PRMT1 (Protein arginine N-methyltransferase 1) in Homo sapiens (entries 1 to 286 of 1144)

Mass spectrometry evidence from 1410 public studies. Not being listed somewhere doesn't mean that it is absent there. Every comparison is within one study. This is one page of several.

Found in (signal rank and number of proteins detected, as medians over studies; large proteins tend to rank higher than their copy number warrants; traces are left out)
  Flp-In 293 cells	#88 of 7700 (1 study)
  HEK293 Flp-In cells	#150 of 8400 (1 study)
  cultured breast cell line	#150 of 6900 (1 study)
  PSN1 cells	#180 of 8900 (1 study)
  CHP-212 cells	#83 of 1900 (1 study)
  HMy2.C1R cells	#170 of 7700 (1 study)
  mammary xenograft tumor (Homo sapiens with Mus musculus)	#180 of 8100 (1 study)
  LUHMES cells	#150 of 4700 (2 studies, 110 to 200)
  HEK293A cells	#160 of 4400 (1 study)
  Flp-In T-REx 293 cells	#220 of 8300 (1 study)
  293T cells (Homo sapiens with Severe acute respiratory syndrome coronavirus 2)	#220 of 7600 (1 study)
  A549 cells (Homo sapiens with Human adenovirus C serotype 5)	#190 of 5600 (1 study)
  A549 cells (Homo sapiens with Simian adenovirus Y25 with Severe acute respiratory syndrome coronavirus 2)	#200 of 6400 (1 study)
  giant cell tumor of bone cells	#220 of 7000 (1 study)
  SW1710 cells	#130 of 2500 (1 study)
  MEL202 R625G-DEG cells	#230 of 7900 (1 study)
  LS180 cells	#290 of 11000 (1 study)
  neural stem cells	#260 of 8400 (2 studies)
  cortical plate	#150 of 2600 (1 study)
  Hep3B2.1-7 cells	#240 of 6600 (1 study)
  EGI-1 cells	#230 of 5800 (1 study)
  SU.86.86 cells	#270 of 7900 (1 study)
  ventricular zone	#150 of 2600 (1 study)
  MOLM-13 cells	#220 of 4800 (4 studies, 93 to 460)
  HBLAK cells	#160 of 2400 (1 study)
  SCC13 cells	#210 of 4400 (1 study)
  low-grade serous ovarian cancer cells	#190 of 3400 (1 study)
  embryonic stem cells	#280 of 7100 (6 studies, 240 to 1000)
  neuroepithelial stem cells	#190 of 3200 (1 study)
  A549 cells (Homo sapiens with Influenza A virus)	#280 of 7100 (4 studies, 240 to 440)
  LS1034 cells	#300 of 7900 (1 study)
  iPSC-derived cardiomyocyte differentiation culture	#230 of 4400 (1 study)
  AGS cells	#250 of 5300 (3 studies, 160 to 260)
  PC-3 and PC-3M cells	#180 of 2600 (1 study)
  cultured cancer cells	#320 of 8300 (1 study)
  WaGa cells (Homo sapiens with Merkel cell polyomavirus)	#230 of 4200 (1 study)
  THP-1 macrophages (Homo sapiens with Vaccinia virus)	#310 of 7200 (1 study)
  colon cancer cells	#290 of 6100 (1 study)
  PNT1A cells	#270 of 5300 (1 study)
  TIG-3 cells	#300 of 6700 (1 study)
  NLF cells	#220 of 3600 (1 study)
  U1 cells (Homo sapiens with Human immunodeficiency virus 1)	#300 of 6400 (1 study)
  OSU-CLL cells	#110 of 840 (1 study)
  lymphoma cell lines	#360 of 9100 (1 study)
  HAP1 cells	#320 of 7100 (11 studies, middle half 210 to 390)
  293T cells	#280 of 5400 (2 studies, 220 to 340)
  Ewing sarcoma xenograft tumors (Homo sapiens with Mus musculus)	#290 of 5600 (1 study)
  UM-UC-3 cells	#250 of 4100 (2 studies, 150 to 360)
  Calu-3 cells	#340 of 7400 (2 studies, 230 to 440)
  DKFZ-BT66 cells	#300 of 5700 (1 study)
  KM12L4a cells	#300 of 5600 (1 study)
  SNU-423 cells	#330 of 6600 (1 study)
  A549-hACE2 cells (Homo sapiens with Severe acute respiratory syndrome coronavirus 2)	#330 of 6700 (1 study)
  VM-Cub-1 cells	#200 of 2400 (1 study)
  LS174T cells	#280 of 4700 (2 studies)
  trophectoderm-like cells	#380 of 8600 (1 study)
  Caki-2 cells	#230 of 3300 (1 study)
  cardiac endothelial cells	#380 of 8400 (1 study)
  SKOV3-IP1 cells	#330 of 6300 (1 study)
  NT2-D1 cells	#290 of 4800 (1 study)
  H1792 cells	#220 of 2900 (1 study)
  induced pluripotent stem cells	#350 of 7000 (20 studies, middle half 220 to 460)
  A549 cells (Homo sapiens with Influenza B virus)	#300 of 5300 (1 study)
  1BR3-hTERT cells	#360 of 7400 (1 study)
  NBL-S cells	#260 of 3900 (1 study)
  MelJuSo cells	#300 of 5000 (2 studies)
  iPSC-derived endothelial cells	#350 of 6700 (1 study)
  KYSE-270 cells	#390 of 8300 (1 study)
  brain endothelial cells	#400 of 8500 (1 study)
  A549-hACE2 cells	#350 of 6700 (1 study)
  lung microvascular endothelial cells	#300 of 4600 (1 study)
  osteosarcoma cells	#370 of 7100 (1 study)
  HCT116 cells	#330 of 5600 (30 studies, middle half 230 to 440)
  telencephalic organoids	#340 of 5900 (1 study)
  Huh7 cells (Homo sapiens with SARS coronavirus)	#360 of 6500 (1 study)
  differentiated neural progenitor cells	#350 of 5900 (1 study)
  GP2d cells	#360 of 6200 (1 study)
  pericytes	#360 of 6500 (1 study)
  N/TERT keratinocytes	#310 of 4700 (1 study)
  mammary epithelial and breast cancer cell lines	#300 of 4300 (1 study)
  SW1990 cells	#380 of 7000 (1 study)
  triple-negative breast cancer cells	#220 of 2300 (1 study)
  HaCaT cells (Homo sapiens with Human alphaherpesvirus 1)	#350 of 5800 (1 study)
  SF188 cells	#240 of 2800 (1 study)
  OPM-2 cells	#410 of 8100 (1 study)
  lentoid bodies	#430 of 8700 (1 study)
  T-REx-293 cells	#390 of 7100 (2 studies, 200 to 580)
  LNCaP cells	#330 of 5000 (8 studies, middle half 280 to 350)
  HL-60 cells	#280 of 3800 (5 studies, 240 to 770)
  iPSC-derived neurons	#380 of 6800 (6 studies, 270 to 550)
  A375R cells	#350 of 5600 (1 study)
  differentiated neurons	#270 of 3200 (1 study)
  JJN-3 cells	#430 of 8400 (1 study)
  A673 cells	#360 of 5900 (2 studies, 250 to 480)
  Calu-3 cells (Homo sapiens with Severe acute respiratory syndrome coronavirus 2)	#410 of 7400 (4 studies, 270 to 570)
  neuroblastoma cells	#250 of 2700 (2 studies, 200 to 300)
  JHOC-5 cells	#400 of 6900 (2 studies, 300 to 490)
  SW480 cells	#390 of 6700 (8 studies, middle half 330 to 460)
  Panc 10.05 cells	#360 of 5500 (1 study)
  BE(2)-C cells	#360 of 5400 (2 studies, 280 to 450)
  liver sinusoidal endothelial cells	#410 of 6800 (1 study)
  NCI-H1650 cells	#280 of 3300 (1 study)
  frontal lobe	#270 of 3000 (1 study)
  T2 cells	#340 of 4700 (1 study)
  neurons	#370 of 5800 (1 study)
  DKFZ-BT40 cells	#370 of 5600 (1 study)
  A2780 cells	#390 of 6100 (4 studies, 220 to 1300)
  SK-N-SH cells (Homo sapiens with Japanese encephalitis virus)	#280 of 3200 (1 study)
  liver endothelial cells	#460 of 8400 (1 study)
  451Lu cells	#320 of 4000 (1 study)
  U2OS cells	#360 of 5200 (18 studies, middle half 270 to 460)
  double-positive cells	#380 of 5800 (1 study)
  MIA PaCa-2 cells	#360 of 5200 (12 studies, middle half 250 to 450)
  WM239A cells	#430 of 7200 (1 study)
  JeKo-1 cells	#380 of 5500 (1 study)
  lung endothelial cells	#470 of 8500 (1 study)
  SK-N-SH cells (Homo sapiens with West Nile virus)	#290 of 3200 (1 study)
  SW620 cells	#360 of 5000 (6 studies, 250 to 570)
  brain microvascular endothelial cells	#360 of 4900 (5 studies, 320 to 590)
  NCI-H1568 cells	#430 of 7200 (1 study)
  SK-MEL-147 cells	#460 of 8000 (1 study)
  IMR-90 cells	#440 of 7500 (1 study)
  HUVEC-CS cells	#400 of 5900 (1 study)
  UMRC-2 cells	#250 of 2400 (1 study)
  BJ fibroblasts	#260 of 2500 (1 study)
  glioma stem cells	#440 of 7000 (3 studies, 380 to 490)
  SUM159PT cells	#390 of 5600 (5 studies, 260 to 1900)
  SK-N-SH cells	#300 of 3300 (1 study)
  pluripotent stem cells	#390 of 5600 (1 study)
  RD cells	#460 of 7700 (2 studies, 300 to 620)
  VCaP cells	#410 of 6300 (2 studies, 410 to 420)
  BT-474 cells	#400 of 5800 (4 studies, 250 to 530)
  astrocytes (Homo sapiens with Human immunodeficiency virus 1 with Severe acute respiratory syndrome coronavirus 2)	#390 of 5600 (1 study)
  dental pulp stem cells	#350 of 4400 (1 study)
  astrocytes (Homo sapiens with Severe acute respiratory syndrome coronavirus 2)	#390 of 5600 (1 study)
  SH-SY5Y cells	#440 of 7100 (15 studies, middle half 250 to 510)
  gingival epithelial cells	#180 of 1100 (1 study)
  IGROV1 cells	#380 of 5200 (1 study)
  Ramos cells	#360 of 4500 (5 studies, 240 to 610)
  C-28/I2 cells	#330 of 3800 (1 study)
  Ewing sarcoma cells	#460 of 7300 (1 study)
  A549 cells	#420 of 6200 (32 studies, middle half 320 to 570)
  HPAC cells	#350 of 4300 (2 studies, 330 to 370)
  BLM cells	#470 of 7700 (1 study)
  Caco-2 cells	#370 of 4900 (6 studies, 300 to 2000)
  A1847 cells	#360 of 4400 (1 study)
  NALM-6 cells	#480 of 8100 (1 study)
  IMR-32 cells	#300 of 3200 (1 study)
  HFFF-TERT fibroblasts (Homo sapiens with Vaccinia virus)	#450 of 6900 (2 studies, 400 to 490)
  MEG-01 cells	#460 of 7300 (2 studies, 290 to 630)
  internal thoracic artery endothelial cells	#300 of 3000 (1 study)
  thymus	#300 of 3100 (1 study)
  neural progenitor cells	#410 of 5700 (5 studies, 250 to 700)
  iPS cells	#320 of 3400 (5 studies, 220 to 1100)
  HEK293 cells	#400 of 5500 (52 studies, middle half 300 to 530)
  choroid plexus organoids	#430 of 6300 (1 study)
  HT-29 cells	#460 of 7100 (6 studies, 160 to 2400)
  OV81.2 cells	#460 of 7200 (1 study)
  cervical squamous cell carcinoma cells	#440 of 6300 (1 study)
  BxPC-3 cells	#320 of 3300 (3 studies, 320 to 340)
  BJ-5ta cells	#440 of 6400 (1 study)
  kidney endothelial cells	#510 of 8500 (1 study)
  K562 cells	#430 of 5900 (23 studies, middle half 320 to 590)
  AC16 cells	#450 of 6500 (2 studies, 380 to 520)
  LN-229 cells	#300 of 2900 (1 study)
  DLD-1 cells	#360 of 4200 (8 studies, middle half 260 to 470)
  placenta barrier model	#470 of 7000 (1 study)
  SK-N-BE(2)-C cells	#380 of 4700 (1 study)
  GSC456 glioblastoma stem cells	#470 of 7000 (1 study)
  Huh-7 Lunet cells	#290 of 2700 (1 study)
  MCF7 cells	#360 of 4100 (38 studies, middle half 270 to 670)
  Huh7 cells	#460 of 6500 (14 studies, middle half 300 to 520)
  SU-DIPGXIII cells	#290 of 2600 (1 study)
  NCH82 cells	#290 of 2600 (1 study)
  1321N1 cells	#590 of 11000 (1 study)
  SK-N-BE(2) cells (Homo sapiens with Human alphaherpesvirus 3)	#430 of 5600 (1 study)
  22Rv1 cells	#410 of 5100 (8 studies, middle half 380 to 1100)
  HCCLM3 cells	#440 of 5800 (1 study)
  SeAx cells	#340 of 3500 (1 study)
  HEK293T cells	#420 of 5200 (47 studies, middle half 240 to 620)
  KM12C cells	#480 of 6800 (1 study)
  HFFF-TERT fibroblasts	#480 of 6900 (2 studies, 380 to 590)
  A431/CCKBR cells	#350 of 3500 (1 study)
  ACHN cells	#340 of 3400 (1 study)
  renal proximal tubular epithelial cells	#510 of 7500 (1 study)
  2102Ep cells	#330 of 3200 (1 study)
  U251 cells	#430 of 5400 (3 studies, 410 to 500)
  iPSC-derived podocytes	#340 of 3400 (1 study)
  Caki-1 cells	#310 of 2800 (2 studies, 240 to 380)
  bladder cancer cell lines	#420 of 4900 (1 study)
  OKF6/TERT1 cells	#380 of 4100 (1 study)
  MV4-11 cells	#490 of 6700 (5 studies, 230 to 1200)
  BT12 cells	#290 of 2400 (1 study)
  colorectal cancer organoids	#470 of 6200 (3 studies, 250 to 580)
  blood outgrowth endothelial cells	#550 of 8300 (1 study)
  C1R cells	#280 of 2200 (1 study)
  MCF7 and T47D cells	#520 of 7400 (1 study)
  LX-2 cells	#520 of 7300 (2 studies, 500 to 530)
  SUIT-2.028 cells	#250 of 1700 (1 study)
  A375 cells	#460 of 5600 (14 studies, middle half 330 to 540)
  renal proximal tubular epithelial cells (Homo sapiens with BK polyomavirus)	#530 of 7500 (1 study)
  stem cell-derived cerebral organoids	#460 of 5600 (1 study)
  cholangiocytes	#530 of 7500 (1 study)
  aortic endothelial cells	#480 of 6100 (2 studies, 430 to 530)
  Panc-1 cells	#470 of 5900 (7 studies, 320 to 1000)
  Patu-T cells	#320 of 2800 (1 study)
  KM12SM cells	#500 of 6700 (1 study)
  PC-3 cells	#470 of 5800 (10 studies, middle half 280 to 600)
  NCI-H929 cells	#570 of 8500 (1 study)
  UT-7 cells	#480 of 5900 (1 study)
  DU145 cells	#490 of 6200 (2 studies, 350 to 640)
  A431 cells	#490 of 6200 (4 studies, 200 to 620)
  NT2 cells	#490 of 6100 (2 studies, 260 to 710)
  iPSC-derived dopaminergic neurons	#590 of 8800 (1 study)
  prostate tumor xenograft	#240 of 1500 (1 study)
  C-33 A cells	#230 of 1400 (1 study)
  kidney tubular epithelial cells	#610 of 9200 (1 study)
  SW48 cells	#370 of 3400 (1 study)
  HUVEC	#490 of 6000 (7 studies, 290 to 550)
  MDA-MB-468 cells	#500 of 6200 (4 studies, 430 to 570)
  CHLA-266 cells	#330 of 2700 (1 study)
  HFE cells	#260 of 1700 (1 study)
  medulloblastoma	#560 of 7700 (2 studies, 480 to 650)
  HFFF2 cells (Homo sapiens with Human betaherpesvirus 5)	#530 of 6800 (1 study)
  pancreatic duct-like organoids	#460 of 5200 (2 studies, 380 to 540)
  pancreatic ductal adenocarcinoma cells	#240 of 1400 (1 study)
  hTERT RPE-1 cells	#550 of 7100 (3 studies, 500 to 710)
  HFF-1 cells (Homo sapiens with Human betaherpesvirus 5)	#460 of 5100 (1 study)
  HT-1080 cells	#460 of 5000 (5 studies, 270 to 740)
  endothelial cells	#430 of 4300 (1 study)
  peripheral blood leukocytes	#420 of 4100 (1 study)
  COR-L24 cells	#600 of 8500 (1 study)
  PL45 cells	#330 of 2500 (1 study)
  T cells	#410 of 3700 (7 studies, 300 to 1300)
  mesangial cells	#550 of 6800 (1 study)
  NUGC cells	#320 of 2200 (1 study)
  ES-2 cells	#470 of 4800 (1 study)
  AML cells	#520 of 6000 (3 studies, 430 to 1400)
  tumor pericytes	#510 of 5600 (1 study)
  HLE-B3 cells	#460 of 4600 (1 study)
  SNU-C5 cells (Homo sapiens with Escherichia coli)	#650 of 9100 (1 study)
  H4 neuroglioma cells	#400 of 3500 (1 study)
  HMEC-1 cells	#390 of 3300 (1 study)
  iPSC-derived cardiac cells	#560 of 6800 (1 study)
  myospheres	#340 of 2500 (1 study)
  H1299 cells	#580 of 7300 (3 studies, 280 to 790)
  fibroblasts (Homo sapiens with Human betaherpesvirus 5)	#560 of 6900 (1 study)
  NCI-H660 cells	#670 of 9500 (1 study)
  teratoma	#400 of 3400 (1 study)
  fibroblasts	#520 of 5700 (6 studies, 290 to 1300)
  THP-1 cells (Homo sapiens with Semliki Forest virus)	#480 of 4900 (1 study)
  iPSC-derived astrocytes (Homo sapiens with JC polyomavirus)	#600 of 7600 (1 study)
  RS4;11 cells	#530 of 5800 (1 study)
  N/TERT-1 keratinocytes	#580 of 6900 (1 study)
  OECM-1 cells	#570 of 6700 (1 study)
  RKO cells	#520 of 5600 (8 studies, middle half 440 to 560)
  metastatic pancreatic ductal adenocarcinoma tumor	#580 of 7000 (1 study)
  iPSC-derived cardiomyocytes	#480 of 4600 (8 studies, middle half 420 to 700)
  H4 cells	#500 of 5100 (1 study)
  NIH:OVCAR-3 cells	#490 of 4900 (1 study)
  MKN cells	#330 of 2200 (1 study)
  BT40 cells	#480 of 4600 (1 study)
  GAMG cells	#590 of 7000 (2 studies, 570 to 600)
  hepatic stellate cells	#560 of 6400 (1 study)
  NCI-H838 cells	#390 of 3100 (1 study)
  endothelial colony forming cells	#640 of 8300 (1 study)
  Jurkat cells	#560 of 6200 (17 studies, middle half 390 to 760)
  pancreatic cancer cells	#560 of 6300 (3 studies, 460 to 1000)
  LGG275 astrocytoma cells	#520 of 5300 (1 study)
  SK-HEP-1 cells	#430 of 3600 (1 study)
  SiHa cells (Homo sapiens with Human papillomavirus type 16)	#440 of 3900 (1 study)
  gastric cancer cell lines	#620 of 7500 (1 study)
  DAOY cells	#550 of 5900 (2 studies, 230 to 870)
  urothelial cells (Homo sapiens with BK polyomavirus)	#620 of 7500 (1 study)
  OCI-AML3 cells	#510 of 5100 (2 studies, 410 to 620)
  fibroblasts (Homo sapiens with human cytomegalovirus)	#590 of 6600 (1 study)
  cerebral organoids	#550 of 5700 (8 studies, middle half 450 to 710)
  CD4+CCR6+ T cells	#510 of 5000 (1 study)
  urothelial cells	#630 of 7500 (1 study)
  SD-1 cells	#550 of 5700 (1 study)
  SNU-C5 cells	#660 of 8000 (1 study)
  medulloblastoma tumor	#670 of 8300 (1 study)
  TT cells	#660 of 8100 (1 study)
  iPSC-derived astrocytes	#610 of 6800 (4 studies, 450 to 940)
  CD34+ bone marrow cells	#470 of 4100 (1 study)
  SK-MEL-28 cells	#620 of 7000 (2 studies, 600 to 640)